**JEQ12_007995 (Legumain), Ovis aries**

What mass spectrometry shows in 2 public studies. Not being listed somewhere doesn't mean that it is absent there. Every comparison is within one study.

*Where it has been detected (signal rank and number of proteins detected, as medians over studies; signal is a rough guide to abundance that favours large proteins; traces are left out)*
* liver — #1600 of 4800 (1 study)

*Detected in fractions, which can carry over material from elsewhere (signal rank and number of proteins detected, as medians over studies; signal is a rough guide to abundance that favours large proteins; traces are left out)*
* amniotic epithelial cells, microvesicle-depleted culture medium — #340 of 2100 (1 study)
* amniotic epithelial cells, culture medium — #430 of 2400 (1 study)